== Mrpl9 Large ribosomal subunit protein bL9m, Mesocricetus auratus [A0A1U7QX52] ==

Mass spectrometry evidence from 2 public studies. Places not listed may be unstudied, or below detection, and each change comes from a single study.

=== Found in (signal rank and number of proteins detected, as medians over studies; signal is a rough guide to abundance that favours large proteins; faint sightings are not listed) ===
- BHK-21 cells [no. 1900 of 7000 (1 study)]
- inferior colliculus [no. 2800 of 5000 (1 study)]

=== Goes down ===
- hamster BHK-21 fibroblast cells | 4 °C cold exposure vs 37 °C | 1.3x (n=4)